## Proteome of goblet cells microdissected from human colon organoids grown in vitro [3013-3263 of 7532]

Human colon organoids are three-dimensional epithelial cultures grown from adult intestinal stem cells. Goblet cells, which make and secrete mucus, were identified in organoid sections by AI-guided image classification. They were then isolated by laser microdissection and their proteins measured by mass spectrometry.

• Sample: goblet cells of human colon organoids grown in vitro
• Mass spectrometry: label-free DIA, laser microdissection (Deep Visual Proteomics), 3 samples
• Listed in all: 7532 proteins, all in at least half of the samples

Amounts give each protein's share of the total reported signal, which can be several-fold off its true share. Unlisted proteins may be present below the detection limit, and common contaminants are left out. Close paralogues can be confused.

Mitochondrial potassium channel (CCDC51): 38 ppm; Rho-related GTP-binding protein RhoC (RHOC): 38 ppm; U1 small nuclear ribonucleoprotein C (SNRPC): 38 ppm; Protein sel-1 homolog 1 (SEL1L): 38 ppm; Actin-histidine N-methyltransferase (SETD3): 38 ppm; Diamine oxidase [copper-containing] (AOC1): 38 ppm; Elongator complex protein 3 (ELP3): 38 ppm; Pre-B-cell leukemia transcription factor-interacting protein 1 (PBXIP1): 38 ppm; FAS-associated factor 1 (FAF1): 38 ppm.
Disabled homolog 2-interacting protein (DAB2IP): 38 ppm; Transmembrane and ubiquitin-like domain-containing protein 1 (TMUB1): 38 ppm; Glutaminyl-peptide cyclotransferase-like protein (QPCTL): 38 ppm; Dihydrofolate reductase (DHFR): 38 ppm; Interstitial collagenase (MMP1): 38 ppm, found in 2 of 3; Chromodomain-helicase-DNA-binding protein 1-like (CHD1L): 38 ppm; Replication factor C subunit 2 (RFC2): 38 ppm; Lysosome-associated membrane glycoprotein 2 (LAMP2): 38 ppm; Cyclin-dependent kinase 9 (CDK9): 38 ppm.
FYVE and coiled-coil domain-containing protein 1 (FYCO1): 38 ppm; Mammaglobin-B (SCGB2A1): 38 ppm, found in 2 of 3; Translation machinery-associated protein 16 (TMA16): 38 ppm; Outer mitochondrial transmembrane helix translocase (ATAD1): 38 ppm; Ribosomal oxygenase 1 (RIOX1): 38 ppm; Zinc transporter 7 (SLC30A7): 38 ppm; DNA ligase 3 (LIG3): 38 ppm; Huntingtin (HTT): 38 ppm; Diphosphoinositol polyphosphate phosphohydrolase 2 (NUDT4): 38 ppm.
Ribonuclease T2 (RNASET2): 38 ppm; Anthrax toxin receptor 1 (ANTXR1): 38 ppm; Transmembrane emp24 domain-containing protein 1 (TMED1): 38 ppm; Asparaginyl-tRNA synthetase (NARS2): 38 ppm; Beta-1,4-galactosyltransferase 1 (B4GALT1): 38 ppm; Unconventional myosin-Vc (MYO5C): 38 ppm; Laminin subunit beta-3 (LAMB3): 38 ppm; Acid ceramidase (ASAH1): 38 ppm; Epsin-1 (EPN1): 38 ppm.
F-box only protein 22 (FBXO22): 38 ppm; Methyltransferase-like 26 (METTL26): 38 ppm; SWI/SNF-related matrix-associated actin-dependent regulator of chromatin subfamily A member 4 (SMARCA4): 38 ppm; U3 small nucleolar ribonucleoprotein protein MPP10 (MPHOSPH10): 38 ppm; Serine/threonine-protein phosphatase 2A 56 kDa regulatory subunit epsilon isoform (PPP2R5E): 38 ppm; Coiled-coil domain-containing protein 86 (CCDC86): 38 ppm; Cocaine esterase (CES2): 38 ppm; Inactive ubiquitin thioesterase OTULINL (OTULINL): 38 ppm; Prostaglandin reductase 3 (PTGR3): 37 ppm.
Nucleolar complex protein 2 homolog (NOC2L): 37 ppm; Egl nine homolog 1 (EGLN1): 37 ppm; Secretory carrier-associated membrane protein 2 (SCAMP2): 37 ppm; Carabin (TBC1D10C): 37 ppm; Beta-catenin-like protein 1 (CTNNBL1): 37 ppm; Inositol monophosphatase 1 (IMPA1): 37 ppm; Unconventional prefoldin RPB5 interactor 1 (URI1): 37 ppm; RNA polymerase-associated protein CTR9 homolog (CTR9): 37 ppm; Platelet endothelial cell adhesion molecule (PECAM1): 37 ppm, found in 2 of 3.
Vacuolar protein sorting-associated protein 33A (VPS33A): 37 ppm; Protein LZIC (LZIC): 37 ppm; RCC1-like G exchanging factor-like protein (RCC1L): 37 ppm; Serine/threonine-protein phosphatase 6 regulatory subunit 3 (PPP6R3): 37 ppm; Peptidyl-prolyl cis-trans isomerase-like 3 (PPIL3): 37 ppm; Pachytene checkpoint protein 2 homolog (TRIP13): 37 ppm; Protein IWS1 homolog (IWS1): 37 ppm; Pleckstrin-2 (PLEK2): 37 ppm; General transcription factor 3C polypeptide 5 (GTF3C5): 37 ppm.
Death-associated protein kinase 3 (DAPK3): 37 ppm; Serine/threonine-protein phosphatase 4 catalytic subunit (PPP4C): 37 ppm; CLIP-associating protein 2 (CLASP2): 37 ppm; Taperin (TPRN): 37 ppm; Heat shock factor-binding protein 1 (HSBP1): 37 ppm; Interferon regulatory factor 6 (IRF6): 37 ppm; Ras GTPase-activating protein 1 (RASA1): 37 ppm; Single Ig IL-1-related receptor (SIGIRR): 37 ppm; Ataxin-2 (ATXN2): 37 ppm.
Vacuolar protein sorting-associated protein 51 homolog (VPS51): 37 ppm; Golgi-specific brefeldin A-resistance guanine nucleotide exchange factor 1 (GBF1): 37 ppm; THO complex subunit 1 (THOC1): 37 ppm; U3 small nucleolar RNA-associated protein 14 homolog A (UTP14A): 37 ppm; Ubiquitin carboxyl-terminal hydrolase 15 (USP15): 37 ppm; Phosphoglycerate kinase 2 (PGK2): 37 ppm; Synaptopodin (SYNPO): 37 ppm; Adenosylhomocysteinase 3 (AHCYL2): 37 ppm; Coiled-coil domain-containing protein 22 (CCDC22): 37 ppm.
High mobility group protein 20A (HMG20A): 37 ppm; Cell cycle control protein 50A (TMEM30A): 37 ppm; Protein kinase domain-containing protein (A0A1B0GUL7): 37 ppm; PALM2-AKAP2 fusion protein (PALM2AKAP2): 37 ppm; 2-oxoisovalerate dehydrogenase subunit beta, mitochondrial (BCKDHB): 37 ppm; Golgi-associated PDZ and coiled-coil motif-containing protein (GOPC): 37 ppm; Transcriptional repressor protein YY1 (YY1): 37 ppm; Sorting nexin-4 (SNX4): 37 ppm; Nucleolar pre-ribosomal-associated protein 1 (URB1): 37 ppm.
NAD-dependent protein deacylase sirtuin-5, mitochondrial (SIRT5): 37 ppm; NFU1 iron-sulfur cluster scaffold homolog, mitochondrial (NFU1): 37 ppm; Nucleus accumbens-associated protein 1 (NACC1): 37 ppm; Rho GTPase-activating protein 12 (ARHGAP12): 37 ppm; Exocyst complex component 5 (EXOC5): 37 ppm; Sulfotransferase 1A3 (SULT1A3/SULT1A4): 37 ppm; LIM and cysteine-rich domains protein 1 (LMCD1): 37 ppm; Centromere/kinetochore protein zw10 homolog (ZW10): 36 ppm; Engulfment and cell motility protein 3 (ELMO3): 36 ppm.
Iron-sulfur cluster transfer protein NUBPL (NUBPL): 36 ppm; NF-kappa-B-repressing factor (NKRF): 36 ppm; Phosphatidylinositide phosphatase SAC2 (INPP5F): 36 ppm; Protein SEC13 homolog (SEC13): 36 ppm; Proline-, glutamic acid- and leucine-rich protein 1 (PELP1): 36 ppm; U6 snRNA-associated Sm-like protein LSm1 (LSM1): 36 ppm; Nuclear factor NF-kappa-B p100 subunit (NFKB2): 36 ppm; Secretagogin (SCGN): 36 ppm; Syntaxin-10 (STX10): 36 ppm.
Symplekin (SYMPK): 36 ppm; Protein phosphatase 1 regulatory subunit 21 (PPP1R21): 36 ppm; Golgi to ER traffic protein 4 homolog (GET4): 36 ppm; Pre-mRNA-splicing factor SYF1 (XAB2): 36 ppm; Importin subunit alpha-4 (KPNA3): 36 ppm; Uncharacterized protein KIAA1671 (KIAA1671): 36 ppm; HEAT repeat-containing protein 5A (HEATR5A): 36 ppm; 2-amino-3-ketobutyrate coenzyme A ligase, mitochondrial (GCAT): 36 ppm; pre-mRNA 3' end processing protein WDR33 (WDR33): 36 ppm.
CD2 antigen cytoplasmic tail-binding protein 2 (CD2BP2): 36 ppm; Nucleoporin p58/p45 (NUP58): 36 ppm; Msx2-interacting protein (SPEN): 36 ppm; Mitochondrial enolase superfamily member 1 (ENOSF1): 36 ppm; Tyrosine-protein kinase SYK (SYK): 36 ppm; Latexin (LXN): 36 ppm; Uveal autoantigen with coiled-coil domains and ankyrin repeats (UACA): 36 ppm; Chromatin target of PRMT1 protein (CHTOP): 36 ppm; Ubiquitin conjugation factor E4 A (UBE4A): 36 ppm.
CUB domain-containing protein 1 (CDCP1): 36 ppm; Cyclin-Y (CCNY): 36 ppm; Trafficking protein particle complex subunit 4 (TRAPPC4): 36 ppm; Mitochondrial glutamate carrier 1 (SLC25A22): 36 ppm; Glutathione peroxidase 3 (GPX3): 36 ppm; Negative elongation factor A (NELFA): 36 ppm; Antigen peptide transporter 2 (TAP2): 36 ppm; CDGSH iron-sulfur domain-containing protein 1 (CISD1): 36 ppm; Cytosolic iron-sulfur assembly component 2B (CIAO2B): 36 ppm.
Ribonuclease P protein subunit p30 (RPP30): 36 ppm; von Willebrand factor (VWF): 36 ppm, found in 2 of 3; Ig-like domain-containing protein (A0A0G2JRQ6): 36 ppm; Transcription factor GATA-6 (GATA6): 36 ppm; tRNA endonuclease ANKZF1 (ANKZF1): 36 ppm; General transcription factor 3C polypeptide 2 (GTF3C2): 36 ppm; MAP kinase-activated protein kinase 2 (MAPKAPK2): 36 ppm; NADH dehydrogenase [ubiquinone] 1 alpha subcomplex subunit 3 (NDUFA3): 36 ppm; Coagulation factor IX (F9): 36 ppm.
Syntaxin-binding protein 3 (STXBP3): 36 ppm; BET1-like protein (BET1L): 36 ppm; Endoplasmic reticulum-Golgi intermediate compartment protein 3 (ERGIC3): 36 ppm; TBC1 domain family member 17 (TBC1D17): 36 ppm; Epidermal growth factor receptor (EGFR): 36 ppm; Pleckstrin homology domain-containing family A member 7 (PLEKHA7): 36 ppm; DnaJ homolog subfamily B member 6 (DNAJB6): 36 ppm; Tudor-interacting repair regulator protein (NUDT16L1): 36 ppm; CCAAT/enhancer-binding protein zeta (CEBPZ): 36 ppm.
Beta-hexosaminidase subunit alpha (HEXA): 36 ppm; CTP synthase 2 (CTPS2): 35 ppm; Rab3 GTPase-activating protein catalytic subunit (RAB3GAP1): 35 ppm; Immunoglobulin superfamily member 3 (IGSF3): 35 ppm; Ral GTPase-activating protein subunit alpha-2 (RALGAPA2): 35 ppm; Synemin (SYNM): 35 ppm; CXXC motif containing zinc binding protein (CZIB): 35 ppm; Selenoprotein S (SELENOS): 35 ppm; Gem-associated protein 8 (GEMIN8): 35 ppm.
Serine/threonine-protein phosphatase 4 regulatory subunit 3A (PPP4R3A): 35 ppm; DnaJ homolog subfamily C member 13 (DNAJC13): 35 ppm; Ribosome biogenesis protein BMS1 homolog (BMS1): 35 ppm; RNA-binding protein 33 (RBM33): 35 ppm; Protein lifeguard 3 (TMBIM1): 35 ppm; Protein FAM83B (FAM83B): 35 ppm; Metal transporter CNNM4 (CNNM4): 35 ppm; Telomerase RNA component interacting RNase (TRIR): 35 ppm; Krueppel-like factor 5 (KLF5): 35 ppm.
DNA-3-methyladenine glycosylase (MPG): 35 ppm; Succinate-semialdehyde dehydrogenase, mitochondrial (ALDH5A1): 35 ppm; Natural resistance-associated macrophage protein 2 (SLC11A2): 35 ppm; Probable thioesterase PNKD (PNKD): 35 ppm; Ubiquitin-like-conjugating enzyme ATG3 (ATG3): 35 ppm; Pre-mRNA-splicing factor ATP-dependent RNA helicase DHX16 (DHX16): 35 ppm; TBC1 domain family member 9B (TBC1D9B): 35 ppm; Isobutyryl-CoA dehydrogenase, mitochondrial (ACAD8): 35 ppm; Beta-centractin (ACTR1B): 35 ppm.
Transcription factor ETV6 (ETV6): 35 ppm; Xaa-Pro dipeptidase (PEPD): 35 ppm; Ribosome biogenesis protein NSA2 homolog (NSA2): 35 ppm; DDB1- and CUL4-associated factor 7 (DCAF7): 35 ppm; BAG family molecular chaperone regulator 5 (BAG5): 35 ppm; Diacylglycerol kinase alpha (DGKA): 35 ppm; Ubiquitin-associated protein 2 (UBAP2): 35 ppm; Protein FAM114A2 (FAM114A2): 35 ppm; Lipid scramblase CLPTM1L (CLPTM1L): 35 ppm.
Cell growth-regulating nucleolar protein (LYAR): 35 ppm; Carbonyl reductase [NADPH] 3 (CBR3): 35 ppm; Thrombospondin-2 (THBS2): 35 ppm; Fructosamine-3-kinase (FN3K): 35 ppm; BH3-interacting domain death agonist (BID): 35 ppm; Transforming acidic coiled-coil-containing protein 1 (TACC1): 35 ppm; Lysosomal alpha-glucosidase (GAA): 35 ppm; Sister chromatid cohesion protein PDS5 homolog B (PDS5B): 35 ppm; Tumor protein D53 (TPD52L1): 35 ppm.
ATP-binding cassette sub-family F member 3 (ABCF3): 35 ppm; Inner nuclear membrane protein Man1 (LEMD3): 35 ppm; Interferon-inducible double-stranded RNA-dependent protein kinase activator A (PRKRA): 35 ppm; Elongation factor-like GTPase 1 (EFL1): 35 ppm; Golgi SNAP receptor complex member 2 (GOSR2): 35 ppm; Delta(14)-sterol reductase TM7SF2 (TM7SF2): 35 ppm; G-patch domain and KOW motifs-containing protein (GPKOW): 35 ppm; SUN domain-containing protein 1 (SUN1): 35 ppm; THO complex subunit 5 (THOC5): 35 ppm.
Wolframin (WFS1): 35 ppm; Exocyst complex component 8 (EXOC8): 35 ppm; Septin-10 (SEPTIN10): 34 ppm; Tyrosine-protein phosphatase non-receptor type 1 (PTPN1): 34 ppm; RNA 3'-terminal phosphate cyclase (RTCA): 34 ppm; Protein LRATD2 (LRATD2): 34 ppm; Catenin alpha-2 (CTNNA2): 34 ppm; Protein FAM3C (FAM3C): 34 ppm; L-aminoadipate-semialdehyde dehydrogenase-phosphopantetheinyl transferase (AASDHPPT): 34 ppm.
Nuclear receptor subfamily 2 group F member 6 (NR2F6): 34 ppm; Zinc finger CCCH domain-containing protein 18 (ZC3H18): 34 ppm; SH2/SH3 adapter protein NCK1 (NCK1): 34 ppm; ELMO domain-containing protein 2 (ELMOD2): 34 ppm; Condensin complex subunit 1 (NCAPD2): 34 ppm; SPRY domain-containing protein 4 (SPRYD4): 34 ppm; HEAT repeat-containing protein 1 (HEATR1): 34 ppm; FK506-binding protein 15 (FKBP15): 34 ppm; DNA repair protein XRCC1 (XRCC1): 34 ppm.
Methyl-CpG-binding domain protein 2 (MBD2): 34 ppm; 2-methoxy-6-polyprenyl-1,4-benzoquinol methylase, mitochondrial (COQ5): 34 ppm; Lysine-rich nucleolar protein 1 (KNOP1): 34 ppm; Periodic tryptophan protein 1 homolog (PWP1): 34 ppm; Cytosolic purine 5'-nucleotidase (NT5C2): 34 ppm; Disco-interacting protein 2 homolog B (DIP2B): 34 ppm; Liprin-alpha-1 (PPFIA1): 34 ppm; Endoplasmic reticulum membrane protein complex subunit 7 (EMC7): 34 ppm; Trafficking protein particle complex subunit 8 (TRAPPC8): 34 ppm.
DNA repair protein complementing XP-C cells (XPC): 34 ppm; ATP-dependent DNA helicase Q1 (RECQL): 34 ppm; Phosphorylase b kinase regulatory subunit beta (PHKB): 34 ppm; Protocadherin-1 (PCDH1): 34 ppm; Heparan sulfate 2-O-sulfotransferase 1 (HS2ST1): 34 ppm; Gasdermin-A (GSDMA): 34 ppm; 6-phosphofructo-2-kinase/fructose-2,6-bisphosphatase 3 (PFKFB3): 34 ppm; WASH complex subunit 4 (WASHC4): 34 ppm; Bromodomain-containing protein 4 (BRD4): 34 ppm.
Small glutamine-rich tetratricopeptide repeat-containing protein alpha (SGTA): 34 ppm; Histone-lysine N-methyltransferase NSD3 (NSD3): 34 ppm; E3 ubiquitin-protein ligase AMFR (AMFR): 34 ppm; Nucleoside diphosphate phosphatase ENTPD5 (ENTPD5): 34 ppm; Damage-control phosphatase ARMT1 (ARMT1): 34 ppm; Large ribosomal subunit protein uL2m (MRPL2): 34 ppm; Cytidine deaminase (CDA): 34 ppm; FMR1-interacting protein NUFIP2 (NUFIP2): 34 ppm.